# Arabidopsis thaliana ECA3 – Calcium-transporting ATPase 3, endoplasmic reticulum-type

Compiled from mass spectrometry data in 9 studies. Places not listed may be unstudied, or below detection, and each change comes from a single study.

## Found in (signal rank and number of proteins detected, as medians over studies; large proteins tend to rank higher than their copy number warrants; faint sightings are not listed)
- embryo: no. 670 of 1900 (1 study)
- root: no. 3000 of 7100 (4 studies, 2600 to 4200)
- seedling: no. 2800 of 5400 (2 studies, 2700 to 2900)
- shoot: no. 3500 of 6100 (2 studies, 3100 to 3800)

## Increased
- pNHP1 line vs wild type [leaves of 28-day-old Arabidopsis thaliana plants]: 3.1× (n=3)

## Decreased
- imbibed (48 h) vs after-ripened seeds, monosomal fraction [seeds of Arabidopsis thaliana accession Cvi-0]: 3× (n=3)
- Cvi-0 vs Col-0, imbibed seeds, polysomal fraction [seeds of Arabidopsis thaliana accession Cvi-0 vs seeds of Arabidopsis thaliana accession Col-0]: 3× (n=3)